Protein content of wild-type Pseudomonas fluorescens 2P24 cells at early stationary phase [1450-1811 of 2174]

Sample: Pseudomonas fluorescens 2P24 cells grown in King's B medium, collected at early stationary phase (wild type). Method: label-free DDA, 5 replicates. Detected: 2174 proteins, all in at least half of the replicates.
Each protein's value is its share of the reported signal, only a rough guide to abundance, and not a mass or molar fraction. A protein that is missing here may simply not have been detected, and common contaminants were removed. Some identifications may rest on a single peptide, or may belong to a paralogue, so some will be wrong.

rank	id	name	abundance (ppm)	detected in
1450	2735119003	Genome1_05256 hypothetical protein	27	5/5
1451	2735119225	Genome1_05478 rdoA Ser/Thr protein kinase RdoA involved in Cpx stress response MazF antagonist	27	5/5
1452	2735115867	Genome1_02120 Nicotinamidase-related amidase	27	5/5
1453	2735114543	Genome1_00795 mmsB 3-hydroxyisobutyrate dehydrogenase	26	5/5
1454	2735117522	Genome1_03775 Anthranilate phosphoribosyltransferase	26	3/5
1455	2735114349	Genome1_00601 ADP-ribose pyrophosphatase	26	5/5
1456	2735113776	Genome1_00028 metN1 D-methionine transport system ATP-binding protein	26	4/5
1457	2735117833	Genome1_04086 Uncharacterized iron-regulated membrane protein	26	5/5
1458	2735119140	Genome1_05393 BirA family transcriptional regulator biotin operon repressor / biotin-[acetyl-CoA-carboxylase] ligase	26	3/5
1459	2735115366	Genome1_01619 flagellar protein FlaG	26	5/5
1460	2735114226	Genome1_00478 phaA polyhydroxyalkanoate synthase	26	5/5
1461	2735116906	Genome1_03159 NAD+ diphosphatase	26	5/5
1462	2735119396	Genome1_05649 16S rRNA m(2)G-966 methyltransferase	26	5/5
1463	2735113784	Genome1_00036 Protein of unknown function (DUF2782)	26	4/5
1464	2735119476	Genome1_05729 transcriptional regulator TetR family	26	4/5
1465	2735117791	Genome1_04044 Taurine catabolism dioxygenase TauD TfdA family	26	5/5
1466	2735118986	Genome1_05239 Acyl dehydratase	26	5/5
1467	2735116907	Genome1_03160 enoyl-CoA hydratase	26	5/5
1468	2735114290	Genome1_00542 chromosome partitioning protein	26	5/5
1469	2735114872	Genome1_01125 protein of unknown function (DUF4398)	26	3/5
1470	2735119537	Genome1_05790 hypothetical protein	25	5/5
1471	2735113939	Genome1_00191 trpA tryptophan synthase alpha chain	25	5/5
1472	2735115866	Genome1_02119 L-glutamine synthetase	25	4/5
1473	2735119139	Genome1_05392 type III pantothenate kinase	25	5/5
1474	2735116604	Genome1_02857 fructokinase	25	5/5
1475	2735114373	Genome1_00625 NAD(P)H-hydrate epimerase	25	5/5
1476	2735114816	Genome1_01069 transcriptional regulator TetR family	25	5/5
1477	2735117618	Genome1_03871 D-ribose pyranase	25	5/5
1478	2735114018	Genome1_00270 RND family efflux transporter MFP subunit	25	5/5
1479	2735116617	Genome1_02870 Signal transduction histidine kinase	25	5/5
1480	2735118307	Genome1_04560 Lipopolysaccharide kinase (Kdo/WaaP) family protein	25	4/5
1481	2735115855	Genome1_02108 transcriptional regulator LysR family	25	4/5
1482	2735118602	Genome1_04855 yraL 16S rRNA (cytidine1402-2'-O)-methyltransferase	25	3/5
1483	2735116453	Genome1_02706 nitric oxide reductase NorC subunit apoprotein	25	4/5
1484	2735114898	Genome1_01151 transcriptional regulator Spx/MgsR family	25	5/5
1485	2735118697	Genome1_04950 glycerol-3-phosphate acyltransferase	25	5/5
1486	2735115697	Genome1_01950 Peptidoglycan-binding protein CsiV	25	5/5
1487	2735118975	Genome1_05228 rodA cell elongation-specific peptidoglycan biosynthesis regulator RodA	25	4/5
1488	2735118790	Genome1_05043 Aspartate/methionine/tyrosine aminotransferase	24	5/5
1489	2735114528	Genome1_00780 beta-alanine--pyruvate transaminase	24	5/5
1490	2735113946	Genome1_00198 pntB NAD(P) transhydrogenase subunit beta	24	4/5
1491	2735117063	Genome1_03316 Threonine dehydrogenase	24	5/5
1492	2735117692	Genome1_03945 Protein of unknown function (DUF2628)	24	3/5
1493	2735115224	Genome1_01477 glycine cleavage system transcriptional repressor	24	5/5
1494	2735114437	Genome1_00689 ureC urease. Metallo peptidase. MEROPS family M38	24	5/5
1495	2735118367	Genome1_04620 quinolinate synthetase	24	3/5
1496	2735118108	Genome1_04361 NADPH:quinone reductase	24	3/5
1497	2735117499	Genome1_03752 Enamine deaminase RidA house cleaning of reactive enamine intermediates YjgF/YER057c/UK114 family	24	4/5
1498	2735114682	Genome1_00935 two-component system sensor histidine kinase RegB	24	4/5
1499	2735116346	Genome1_02599 6-phosphogluconolactonase cycloisomerase 2 family	24	5/5
1500	2735115884	Genome1_02137 Purine nucleoside permease	23	5/5
1501	2735119644	Genome1_05897 hypothetical protein	23	5/5
1502	2735115201	Genome1_01454 Enoyl-CoA hydratase/carnithine racemase	23	4/5
1503	2735116962	Genome1_03215 oxygen-independent coproporphyrinogen-3 oxidase	23	5/5
1504	2735115028	Genome1_01281 hypothetical protein	23	5/5
1505	2735114981	Genome1_01234 hypothetical protein	23	5/5
1506	2735114363	Genome1_00615 hypothetical protein	23	4/5
1507	2735113781	Genome1_00033 np20 Fur family transcriptional regulator zinc uptake regulator	23	5/5
1508	2735114866	Genome1_01119 transcriptional regulator TetR family	23	5/5
1509	2735116574	Genome1_02827 hypothetical protein	23	4/5
1510	2735118998	Genome1_05251 membrane-associated protein	23	5/5
1511	2735118179	Genome1_04432 D-lactate dehydrogenase	23	5/5
1512	2735117385	Genome1_03638 polyketide biosynthesis acyl carrier protein	23	5/5
1513	2735116615	Genome1_02868 MCP methyltransferase CheR-type	23	5/5
1514	2735117768	Genome1_04021 alkylhydroperoxidase AhpD family core domain-containing protein	23	4/5
1515	2735118528	Genome1_04781 Glutathione S-transferase	23	5/5
1516	2735119391	Genome1_05644 ftsX cell division protein FtsX	23	5/5
1517	2735115489	Genome1_01742 Sec-independent protein translocase TatD	23	4/5
1518	2735115213	Genome1_01466 antitoxin CptB	22	5/5
1519	2735114693	Genome1_00946 4-carboxymuconolactone decarboxylase	22	5/5
1520	2735118236	Genome1_04489 mgtE magnesium transporter	22	5/5
1521	2735117793	Genome1_04046 amino acid adenylation domain-containing protein	22	5/5
1522	2735116532	Genome1_02785 Nucleoside-diphosphate-sugar epimerase	22	5/5
1523	2735114727	Genome1_00980 lipopolysaccharide export system protein LptC	22	5/5
1524	2735117891	Genome1_04144 Uncharacterized conserved protein Alpha-E superfamily	22	5/5
1525	2735114857	Genome1_01110 methyl-accepting chemotaxis protein WspA	22	5/5
1526	2735116484	Genome1_02737 anaerobic ribonucleoside-triphosphate reductase activating protein	22	4/5
1527	2735116961	Genome1_03214 oxygen-independent coproporphyrinogen-3 oxidase	22	5/5
1528	2735117633	Genome1_03886 UDP-2 3-diacylglucosamine hydrolase	22	4/5
1529	2735119036	Genome1_05289 ispA farnesyl-diphosphate synthase	22	5/5
1530	2735114321	Genome1_00573 waaG UDP-glucose:(heptosyl)LPS alpha-1 3-glucosyltransferase	22	5/5
1531	2735113938	Genome1_00190 trpB tryptophan synthase beta chain	22	5/5
1532	2735118824	Genome1_05077 conserved hypothetical protein	22	5/5
1533	2735114341	Genome1_00593 Glycerol-3-phosphate dehydrogenase	22	5/5
1534	2735118854	Genome1_05107 phnA phosphonoacetate hydrolase	22	5/5
1535	2735118990	Genome1_05243 ubiD 4-hydroxy-3-polyprenylbenzoate decarboxylase	22	4/5
1536	2735115799	Genome1_02052 shikimate dehydrogenase	21	5/5
1537	2735118805	Genome1_05058 hyperosmotically inducible protein	21	5/5
1538	2735114112	Genome1_00364 rfbB dTDP-glucose 4 6-dehydratase	21	5/5
1539	2735117806	Genome1_04059 Pimeloyl-ACP methyl ester carboxylesterase	21	5/5
1540	2735115436	Genome1_01689 transcriptional regulator BolA protein family	21	5/5
1541	2735115984	Genome1_02237 cobalt transporter subunit CbtB	21	4/5
1542	2735116947	Genome1_03200 pedR1 two component transcriptional regulator LuxR family	21	4/5
1543	2735116133	Genome1_02386 methyl-accepting chemotaxis protein	21	5/5
1544	2735117838	Genome1_04091 zinc transport system ATP-binding protein	21	5/5
1545	2735115918	Genome1_02171 1 4-alpha-glucan branching enzyme	21	4/5
1546	2735116448	Genome1_02701 cytochrome c	20	5/5
1547	2735118403	Genome1_04656 8-oxo-dGTPase	20	5/5
1548	2735116626	Genome1_02879 multidrug efflux pump	20	4/5
1549	2735115282	Genome1_01535 beta-ketodecanoyl-[acyl-carrier-protein] synthase	20	5/5
1550	2735118268	Genome1_04521 hypothetical protein	20	5/5
1551	2735119560	Genome1_05813 dapF diaminopimelate epimerase	20	5/5
1552	2735114834	Genome1_01087 trmD tRNA (Guanine37-N(1)-) methyltransferase	20	4/5
1553	2735115034	Genome1_01287 hypothetical protein	20	3/5
1554	2735114844	Genome1_01097 recJ exonuclease RecJ	19	5/5
1555	2735117760	Genome1_04013 codA cytosine deaminase	19	5/5
1556	2735113782	Genome1_00034 zinc transport system substrate-binding protein	19	5/5
1557	2735113801	Genome1_00053 Spore maturation protein SpmA	19	4/5
1558	2735118550	Genome1_04803 ornithine cyclodeaminase	19	4/5
1559	2735116328	Genome1_02581 nadK NAD+ kinase	19	5/5
1560	2735117000	Genome1_03253 xylA D-xylose isomerase	19	4/5
1561	2735116725	Genome1_02978 amino acid adenylation domain-containing protein	19	5/5
1562	2735117914	Genome1_04167 Ribosomal protein S18 acetylase RimI	19	3/5
1563	2735118191	Genome1_04444 dctA aerobic C4-dicarboxylate transport protein	19	3/5
1564	2735115981	Genome1_02234 precorrin-4 C11-methyltransferase	19	5/5
1565	2735114229	Genome1_00481 hslV HslV component of HslUV peptidase. Threonine peptidase. MEROPS family T01B	19	5/5
1566	2735115716	Genome1_01969 Serine phosphatase RsbU regulator of sigma subunit	19	3/5
1567	2735119726	Genome1_05979 parA chromosome segregation ATPase	19	5/5
1568	2735114107	Genome1_00359 two-component system NtrC family C4-dicarboxylate transport response regulator DctD	19	4/5
1569	2735114436	Genome1_00688 chaperone modulatory protein CbpM	19	5/5
1570	2735117565	Genome1_03818 Nicotinamidase-related amidase	19	5/5
1571	2735113922	Genome1_00174 ubiA 4-hydroxybenzoate polyprenyltransferase	19	5/5
1572	2735116614	Genome1_02867 Signal transduction histidine kinase	19	5/5
1573	2735118958	Genome1_05211 corC magnesium and cobalt transporter	19	4/5
1574	2735118728	Genome1_04981 ispE 4-diphosphocytidyl-2-C-methyl-D-erythritol kinase	19	4/5
1575	2735114133	Genome1_00385 amino acid ABC transporter ATP-binding protein PAAT family	19	5/5
1576	2735113858	Genome1_00110 hypothetical protein	19	4/5
1577	2735114842	Genome1_01095 formyl-CoA transferase	19	4/5
1578	2735114788	Genome1_01041 iscU FeS assembly scaffold apoprotein IscU	19	5/5
1579	2735118120	Genome1_04373 Catalase	18	5/5
1580	2735115979	Genome1_02232 Fatty acid cis/trans isomerase (CTI)	18	4/5
1581	2735117728	Genome1_03981 leuC 3-isopropylmalate dehydratase large subunit	18	4/5
1582	2735117527	Genome1_03780 Recombination protein MgsA	18	5/5
1583	2735119473	Genome1_05726 L-glutamine synthetase	18	5/5
1584	2735119034	Genome1_05287 Uncharacterized conserved protein YfaP DUF2135 family	18	5/5
1585	2735115249	Genome1_01502 Phosphoglycerate dehydrogenase	18	5/5
1586	2735118346	Genome1_04599 glpR transcriptional regulator DeoR family	18	4/5
1587	2735118227	Genome1_04480 hypothetical protein	18	5/5
1588	2735115381	Genome1_01634 HPt (histidine-containing phosphotransfer) domain-containing protein	18	5/5
1589	2735114399	Genome1_00651 Uncharacterized conserved protein circularly permuted ATPgrasp superfamily	18	5/5
1590	2735115499	Genome1_01752 L D-transpeptidase catalytic domain	18	5/5
1591	2735117923	Genome1_04176 hypothetical protein	18	5/5
1592	2735117856	Genome1_04109 pseudouridine-5'-monophosphatase	18	5/5
1593	2735118054	Genome1_04307 hypothetical protein	18	4/5
1594	2735119249	Genome1_05502 fdhA-1 glutathione-independent formaldehyde dehydrogenase	18	5/5
1595	2735117232	Genome1_03485 hypothetical protein	18	5/5
1596	2735119612	Genome1_05865 hypothetical protein	18	5/5
1597	2735118974	Genome1_05227 mltB membrane-bound lytic murein transglycosylase B	18	5/5
1598	2735118691	Genome1_04944 algW serine protease DegS	18	4/5
1599	2735114933	Genome1_01186 pcm protein-L-isoaspartate(D-aspartate) O-methyltransferase	18	3/5
1600	2735114434	Genome1_00686 hypothetical chaperone protein	17	4/5
1601	2735119557	Genome1_05810 cyaY CyaY protein	17	5/5
1602	2735115217	Genome1_01470 mucA anti sigma-E protein RseA	17	4/5
1603	2735115096	Genome1_01349 long-chain acyl-CoA synthetase	17	5/5
1604	2735114280	Genome1_00532 acyl-CoA thioester hydrolase	17	5/5
1605	2735115394	Genome1_01647 flagellar biosynthesis protein FlhF	17	4/5
1606	2735114803	Genome1_01056 2-keto-4-methylthiobutyrate aminotransferase apoenzyme	17	4/5
1607	2735116317	Genome1_02570 hydroxyacylglutathione hydrolase	17	4/5
1608	2735119184	Genome1_05437 Bis(5'nucleosyl)-tetraphosphatase ApaH	17	3/5
1609	2735114325	Genome1_00577 Lipopolysaccharide kinase (Kdo/WaaP) family protein	17	5/5
1610	2735116468	Genome1_02721 Predicted lipid carrier protein YhbT contains SCP2 domain	17	4/5
1611	2735114009	Genome1_00261 ATP-binding cassette subfamily C LapB	17	5/5
1612	2735117369	Genome1_03622 Ketoacyl-synthetase C-terminal extension	17	3/5
1613	2735116446	Genome1_02699 protein NirF	17	4/5
1614	2735114367	Genome1_00619 motA chemotaxis protein MotA	17	5/5
1615	2735115885	Genome1_02138 nucleoside-specific channel-forming protein	17	4/5
1616	2735115296	Genome1_01549 miniconductance mechanosensitive channel	17	4/5
1617	2735118914	Genome1_05167 hypothetical protein	17	4/5
1618	2735115674	Genome1_01927 acnA aconitase	17	4/5
1619	2735115796	Genome1_02049 N-hydroxyarylamine O-acetyltransferase	17	4/5
1620	2735119646	Genome1_05899 tssF type VI secretion system protein ImpG	17	5/5
1621	2735115416	Genome1_01669 cytochrome c-type biogenesis protein CcmH	17	5/5
1622	2735119686	Genome1_05939 dihydrolipoamide dehydrogenase	17	5/5
1623	2735114986	Genome1_01239 diacylglycerol kinase	16	5/5
1624	2735118887	Genome1_05140 16S rRNA m(2)G 1207 methyltransferase /23S rRNA m(2)G-1835 methyltransferase	16	5/5
1625	2735115638	Genome1_01891 smc condensin subunit Smc	16	5/5
1626	2735117812	Genome1_04065 transcriptional regulator AraC family	16	5/5
1627	2735118342	Genome1_04595 ybaK Cys-tRNA(Pro)/Cys-tRNA(Cys) deacylase	16	5/5
1628	2735118376	Genome1_04629 queC1 preQ(0) biosynthesis protein QueC	16	5/5
1629	2735117621	Genome1_03874 rbsC monosaccharide ABC transporter membrane protein CUT2 family	16	4/5
1630	2735113940	Genome1_00192 protein of unknown function (DUF4105)	16	4/5
1631	2735117379	Genome1_03632 FAD binding domain-containing protein	16	4/5
1632	2735113892	Genome1_00144 hypothetical protein	16	4/5
1633	2735116687	Genome1_02940 protein of unknown function (DUF903)	16	5/5
1634	2735117276	Genome1_03529 PhnB protein	16	4/5
1635	2735118916	Genome1_05169 Glycosyltransferase involved in cell wall bisynthesis	16	5/5
1636	2735118022	Genome1_04275 Uncharacterized membrane protein	16	5/5
1637	2735115474	Genome1_01727 eat ethanolamine:proton symporter EAT family	16	5/5
1638	2735115635	Genome1_01888 xdhB xanthine dehydrogenase molybdenum binding subunit apoprotein	16	4/5
1639	2735116284	Genome1_02537 LysR family transcriptional regulator regulator for bpeEF and oprC	16	4/5
1640	2735114186	Genome1_00438 hypothetical protein	16	4/5
1641	2735117054	Genome1_03307 universal stress protein E	15	4/5
1642	2735115657	Genome1_01910 Cu2+-exporting ATPase	15	4/5
1643	2735114404	Genome1_00656 hypothetical protein	15	4/5
1644	2735118301	Genome1_04554 CxxC motif-containing protein DUF1111 family	15	5/5
1645	2735114448	Genome1_00700 hypothetical protein	15	5/5
1646	2735115996	Genome1_02249 transcriptional regulator IclR family	15	5/5
1647	2735114351	Genome1_00603 Icc protein	15	5/5
1648	2735115468	Genome1_01721 UDP-glucose 4-epimerase	15	3/5
1649	2735118128	Genome1_04381 1-acyl-sn-glycerol-3-phosphate acyltransferases	15	5/5
1650	2735118287	Genome1_04540 aromatic amino acid:proton symporter AAT family	15	5/5
1651	2735115511	Genome1_01764 Acetyl esterase/lipase	15	5/5
1652	2735116340	Genome1_02593 transcriptional regulator GntR family	15	3/5
1653	2735117769	Genome1_04022 Cyclic nucleotide-binding domain-containing protein	15	3/5
1654	2735114650	Genome1_00903 Protein of unknown function (DUF1631)	15	5/5
1655	2735119237	Genome1_05490 Glutathione S-transferase	15	5/5
1656	2735118187	Genome1_04440 ttcA tRNA 2-thiocytidine biosynthesis protein TtcA	15	5/5
1657	2735119187	Genome1_05440 putative serine protein kinase PrkA	15	5/5
1658	2735114225	Genome1_00477 phaZ poly(3-hydroxyalkanoate) depolymerase	15	5/5
1659	2735117885	Genome1_04138 GMP synthase - Glutamine amidotransferase	15	5/5
1660	2735115377	Genome1_01630 fliI flagellum-specific ATP synthase	15	5/5
1661	2735118305	Genome1_04558 multidrug efflux pump	15	3/5
1662	2735119513	Genome1_05766 flagellar FliL protein	15	3/5
1663	2735114419	Genome1_00671 mannose-6-phosphate isomerase	15	3/5
1664	2735116146	Genome1_02399 nitronate monooxygenase	15	5/5
1665	2735114487	Genome1_00739 yciH translation initiation factor 1 (eIF-1/SUI1)	15	4/5
1666	2735118726	Genome1_04979 Tetratricopeptide repeat-containing protein	15	5/5
1667	2735118626	Genome1_04879 hypothetical protein	14	4/5
1668	2735115280	Genome1_01533 aceK isocitrate dehydrogenase kinase/phosphatase	14	4/5
1669	2735118633	Genome1_04886 nitric oxide dioxygenase	14	4/5
1670	2735117697	Genome1_03950 hypothetical protein	14	5/5
1671	2735114230	Genome1_00482 Cell division protein FtsN	14	5/5
1672	2735119243	Genome1_05496 1-acyl-sn-glycerol-3-phosphate acyltransferase	14	5/5
1673	2735118415	Genome1_04668 Exodeoxyribonuclease I subunit C	14	4/5
1674	2735118789	Genome1_05042 sugar fermentation stimulation protein A	14	4/5
1675	2735114291	Genome1_00543 trxC thioredoxin	14	3/5
1676	2735114784	Genome1_01037 trmJ tRNA (cytidine32/uridine32-2'-O)-methyltransferase	14	3/5
1677	2735114782	Genome1_01035 Uncharacterized conserved protein YcfJ contains glycine zipper 2TM domain	14	5/5
1678	2735119260	Genome1_05513 Rieske 2Fe-2S family protein	14	5/5
1679	2735113771	Genome1_00023 ATPase family associated with various cellular activities (AAA)	14	5/5
1680	2735114723	Genome1_00976 Sigma-54 DNA binding domain	14	3/5
1681	2735117997	Genome1_04250 pyrF orotidine-5'-phosphate decarboxylase	14	5/5
1682	2735119227	Genome1_05480 ACT domain protein	14	5/5
1683	2735119584	Genome1_05837 lrp transcriptional regulator AsnC family	14	5/5
1684	2735116805	Genome1_03058 Response regulator receiver domain-containing protein	14	4/5
1685	2735115247	Genome1_01500 rnd ribonuclease D	14	3/5
1686	2735115553	Genome1_01806 Signal transduction histidine kinase	14	5/5
1687	2735119615	Genome1_05868 exbD1 outer membrane transport energization protein ExbD	13	5/5
1688	2735116473	Genome1_02726 MFS transporter NNP family nitrate/nitrite transporter	13	4/5
1689	2735118801	Genome1_05054 acetyl-coenzyme A synthetase	13	4/5
1690	2735116469	Genome1_02722 cAMP-binding domain of CRP or a regulatory subunit of cAMP-dependent protein kinases	13	3/5
1691	2735114821	Genome1_01074 cumA Multicopper oxidase with three cupredoxin domains (includes cell division protein FtsP and spore coat protein CotA)	13	5/5
1692	2735115082	Genome1_01335 porin OprB family	13	5/5
1693	2735114579	Genome1_00831 Leucine Rich repeat-containing protein	13	5/5
1694	2735115680	Genome1_01933 ATP-binding cassette subfamily B	13	3/5
1695	2735113766	Genome1_00018 transcriptional regulator TetR family	13	4/5
1696	2735115509	Genome1_01762 conserved hypothetical protein PP_1857 family	13	5/5
1697	2735119010	Genome1_05263 restriction system protein	13	3/5
1698	2735114707	Genome1_00960 TIGR02099 family protein	13	4/5
1699	2735119613	Genome1_05866 Nucleoside-diphosphate-sugar epimerase	13	5/5
1700	2735119289	Genome1_05542 transcriptional regulator TetR family	13	4/5
1701	2735117324	Genome1_03577 Putative intracellular protease/amidase	13	4/5
1702	2735117942	Genome1_04195 phosphoglycolate phosphatase	13	4/5
1703	2735119200	Genome1_05453 hypothetical protein	13	4/5
1704	2735117374	Genome1_03627 Cytochrome P450	13	5/5
1705	2735116081	Genome1_02334 Major Facilitator Superfamily protein	13	4/5
1706	2735118833	Genome1_05086 glycine oxidase	13	5/5
1707	2735115909	Genome1_02162 NAD(P)-dependent dehydrogenase short-chain alcohol dehydrogenase family	13	5/5
1708	2735119050	Genome1_05303 nrdR transcriptional repressor NrdR	13	4/5
1709	2735116664	Genome1_02917 transcriptional regulator TetR family	13	5/5
1710	2735115024	Genome1_01277 hypothetical protein	13	4/5
1711	2735114804	Genome1_01057 Predicted amidohydrolase	13	3/5
1712	2735113824	Genome1_00076 def peptide deformylase	12	4/5
1713	2735115519	Genome1_01772 Spermidine synthase	12	4/5
1714	2735117735	Genome1_03988 transcriptional regulator TetR family	12	3/5
1715	2735117745	Genome1_03998 hypothetical protein	12	3/5
1716	2735119618	Genome1_05871 recG ATP-dependent DNA helicase RecG	12	5/5
1717	2735115525	Genome1_01778 msrB peptide-methionine (R)-S-oxide reductase	12	5/5
1718	2735117059	Genome1_03312 Acetyltransferase (GNAT) family protein	12	5/5
1719	2735114378	Genome1_00630 hfq RNA-binding protein Hfq	12	5/5
1720	2735114893	Genome1_01146 dapE succinyldiaminopimelate desuccinylase	12	5/5
1721	2735115251	Genome1_01504 hypothetical protein	12	3/5
1722	2735117409	Genome1_03662 NAD(P)-dependent dehydrogenase short-chain alcohol dehydrogenase family	12	3/5
1723	2735118153	Genome1_04406 adenosylcobyric acid synthase (glutamine-hydrolysing)	12	3/5
1724	2735114408	Genome1_00660 pncB nicotinate phosphoribosyltransferase	12	4/5
1725	2735113979	Genome1_00231 diguanylate cyclase/phosphodiesterase with PAS/PAC sensor(s)	11	5/5
1726	2735117536	Genome1_03789 cold-shock DNA-binding protein family	11	5/5
1727	2735119607	Genome1_05860 TIGR00255 family protein	11	3/5
1728	2735116612	Genome1_02865 Glycosyltransferase involved in cell wall bisynthesis	11	4/5
1729	2735114463	Genome1_00715 precorrin-3 methyltransferase	11	4/5
1730	2735118645	Genome1_04898 transcriptional regulator GntR family	11	4/5
1731	2735116444	Genome1_02697 transcriptional regulator AsnC family	11	4/5
1732	2735117370	Genome1_03623 Phosphopantetheine attachment site	11	5/5
1733	2735114611	Genome1_00864 D-lactate dehydrogenase	11	5/5
1734	2735113981	Genome1_00233 sbp sulfate transport system substrate-binding protein	11	5/5
1735	2735118903	Genome1_05156 transcriptional regulator TetR family	11	4/5
1736	2735118038	Genome1_04291 hypothetical protein	11	3/5
1737	2735114462	Genome1_00714 cobI precorrin-2 C20-methyltransferase /cobalt-factor II C20-methyltransferase	11	3/5
1738	2735117797	Genome1_04050 Surfactin synthase thioesterase subunit	11	3/5
1739	2735115583	Genome1_01836 Lysophospholipase alpha-beta hydrolase superfamily	11	5/5
1740	2735114796	Genome1_01049 type IV pilus assembly protein PilF	11	4/5
1741	2735116470	Genome1_02723 two component transcriptional regulator LuxR family	11	3/5
1742	2735117001	Genome1_03254 xylF xylose-binding protein	11	5/5
1743	2735114658	Genome1_00911 transcriptional regulator LacI family	11	5/5
1744	2735115889	Genome1_02142 GST-like protein	11	4/5
1745	2735119032	Genome1_05285 hypothetical protein	11	5/5
1746	2735116153	Genome1_02406 hypothetical protein	11	5/5
1747	2735117848	Genome1_04101 alpha-L-glutamate ligase-related protein	11	3/5
1748	2735119510	Genome1_05763 ribosome-dependent ATPase	11	5/5
1749	2735115291	Genome1_01544 transcriptional regulator LysR family	11	3/5
1750	2735118641	Genome1_04894 Sigma 54 modulation protein / S30EA ribosomal protein	11	5/5
1751	2735119321	Genome1_05574 Protein of unknown function (DUF1090)	11	5/5
1752	2735116138	Genome1_02391 arsenate reductase	11	5/5
1753	2735114716	Genome1_00969 superoxide dismutase Fe-Mn family	10	4/5
1754	2735119554	Genome1_05807 TIGR02647 family protein	10	5/5
1755	2735118977	Genome1_05230 rlmH 23S rRNA (pseudouridine1915-N3)-methyltransferase	10	5/5
1756	2735117870	Genome1_04123 Predicted metal-dependent phosphohydrolase HD superfamily	10	5/5
1757	2735113762	Genome1_00014 NAD(P)-dependent dehydrogenase short-chain alcohol dehydrogenase family	10	4/5
1758	2735118635	Genome1_04888 CheW protein	10	3/5
1759	2735116603	Genome1_02856 Protein of unknown function (DUF1652)	10	5/5
1760	2735119470	Genome1_05723 putrescine transport system substrate-binding protein	10	5/5
1761	2735115202	Genome1_01455 ung Uracil-DNA glycosylase	10	5/5
1762	2735116501	Genome1_02754 N-ethylmaleimide reductase	10	4/5
1763	2735118002	Genome1_04255 protein of unknown function (DUF4892)	10	4/5
1764	2735114615	Genome1_00868 lctP lactate permease	9.9	4/5
1765	2735113803	Genome1_00055 phospholipid/cholesterol/gamma-HCH transport system substrate-binding protein	9.9	3/5
1766	2735118460	Genome1_04713 glutamate synthase (NADPH) large subunit	9.8	5/5
1767	2735117230	Genome1_03483 3-Oxoacyl-[acyl-carrier-protein (ACP)] synthase III C terminal	9.8	5/5
1768	2735115986	Genome1_02239 cobaltochelatase CobN subunit	9.8	5/5
1769	2735117941	Genome1_04194 protease-4	9.8	5/5
1770	2735115581	Genome1_01834 hypothetical protein	9.7	4/5
1771	2735114284	Genome1_00536 Acyl-coenzyme A synthetase/AMP-(fatty) acid ligase	9.7	5/5
1772	2735115023	Genome1_01276 SEC-C motif-containing protein	9.7	4/5
1773	2735119027	Genome1_05280 RHH-type transcriptional regulator rel operon repressor / antitoxin RelB	9.6	4/5
1774	2735117708	Genome1_03961 gamma-glutamylputrescine oxidase	9.6	5/5
1775	2735115418	Genome1_01671 hypothetical protein	9.6	5/5
1776	2735118693	Genome1_04946 Uncharacterized conserved protein contains GH25 family domain	9.6	5/5
1777	2735118860	Genome1_05113 Protein of unknown function (DUF3015)	9.5	5/5
1778	2735117549	Genome1_03802 nuoA NADH dehydrogenase subunit A	9.5	5/5
1779	2735116726	Genome1_02979 amino acid adenylation domain-containing protein	9.4	5/5
1780	2735115262	Genome1_01515 oligopeptidase B Serine peptidase. MEROPS family S09A	9.4	5/5
1781	2735116794	Genome1_03047 CDP-diacylglycerol---serine O-phosphatidyltransferase	9.4	5/5
1782	2735118967	Genome1_05220 muramoyltetrapeptide carboxypeptidase	9.3	5/5
1783	2735119158	Genome1_05411 vfr transcriptional regulator Crp/Fnr family	9.3	3/5
1784	2735118982	Genome1_05235 undecaprenyl-diphosphatase	9.3	3/5
1785	2735118973	Genome1_05226 rare lipoprotein A	9.2	5/5
1786	2735117836	Genome1_04089 hypothetical protein	9.2	4/5
1787	2735116020	Genome1_02273 Excinuclease ABC subunit C	9.2	3/5
1788	2735119360	Genome1_05613 chemosensory pili system protein ChpA (sensor histidine kinase/response regulator)	9	5/5
1789	2735118040	Genome1_04293 hypothetical protein	9	4/5
1790	2735117055	Genome1_03308 xylulose-5-phosphate/fructose-6-phosphate phosphoketolase	8.9	4/5
1791	2735117394	Genome1_03647 Acyl transferase domain-containing protein	8.9	5/5
1792	2735119367	Genome1_05620 putative transcriptional regulator	8.9	5/5
1793	2735118736	Genome1_04989 Protein of unknown function (DUF3592)	8.9	4/5
1794	2735118304	Genome1_04557 membrane fusion protein multidrug efflux system	8.9	3/5
1795	2735117604	Genome1_03857 transcriptional regulator MerR family	8.8	5/5
1796	2735116087	Genome1_02340 ATP-binding cassette subfamily B multidrug efflux pump	8.7	5/5
1797	2735115644	Genome1_01897 protein of unknown function (DUF4823)	8.7	4/5
1798	2735116295	Genome1_02548 serine transporter	8.7	5/5
1799	2735118810	Genome1_05063 dephospho-CoA kinase	8.7	5/5
1800	2735113810	Genome1_00062 citN citrate-Mg2+:H+ or citrate-Ca2+:H+ symporter CitMHS family	8.6	3/5
1801	2735114329	Genome1_00581 N-acetylglucosaminyl deacetylase LmbE family	8.6	4/5
1802	2735117845	Genome1_04098 transcriptional regulator GntR family	8.6	3/5
1803	2735115078	Genome1_01331 glucose-binding protein	8.5	3/5
1804	2735115733	Genome1_01986 SOS-response transcriptional repressor LexA (RecA-mediated autopeptidase)	8.5	5/5
1805	2735114173	Genome1_00425 hypothetical protein	8.5	4/5
1806	2735118163	Genome1_04416 hda regulatory inactivation of DnaA Hda protein	8.5	4/5
1807	2735117593	Genome1_03846 putative ATP-binding cassette transporter	8.4	3/5
1808	2735116857	Genome1_03110 glgX glycogen operon protein	8.4	5/5
1809	2735117717	Genome1_03970 dihydrofolate synthase / folylpolyglutamate synthase	8.4	3/5
1810	2735114754	Genome1_01007 C4-dicarboxylate-binding protein DctP	8.3	3/5
1811	2735116489	Genome1_02742 hypothetical protein	8.2	3/5